# Mitochondrial RNA binding complex 1 subunit (Tc00.1047053504045.120), Trypanosoma cruzi [Q4D9S4]

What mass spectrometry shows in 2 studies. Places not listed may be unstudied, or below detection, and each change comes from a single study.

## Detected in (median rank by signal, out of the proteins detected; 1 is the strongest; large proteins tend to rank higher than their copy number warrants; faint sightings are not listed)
• epimastigotes | #3200 of 7500 (1 study)
• amastigotes | #3200 of 4700 (1 study)

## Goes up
• Trypanosoma cruzi Sylvio X10 amastigotes purified from infected H9-C2 cardiomyocyte cultures vs Trypanosoma cruzi Sylvio X10 epimastigotes from axenic culture | amastigotes vs epimastigotes | 3.2-fold (n=4)
• Trypanosoma cruzi Sylvio X10 cell culture-derived trypomastigotes from infected H9-C2 cardiomyocyte cultures vs Trypanosoma cruzi Sylvio X10 epimastigotes from axenic culture | cell-derived trypomastigotes vs epimastigotes | 3.4-fold (n=4)